Danio rerio gtf2e1 – General transcription factor IIE subunit 1

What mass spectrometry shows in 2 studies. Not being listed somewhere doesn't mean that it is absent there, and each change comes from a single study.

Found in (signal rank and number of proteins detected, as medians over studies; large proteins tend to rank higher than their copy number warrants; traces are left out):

  embryo — no. 2300 of 3800 (1 study)
  PAC2 cells — no. 4400 of 6400 (1 study)

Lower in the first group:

  zebrafish PAC2 embryonic cell line cultured cells | day 28 (late stationary phase) vs day 4 (early exponential phase) | 1.7x (n=3)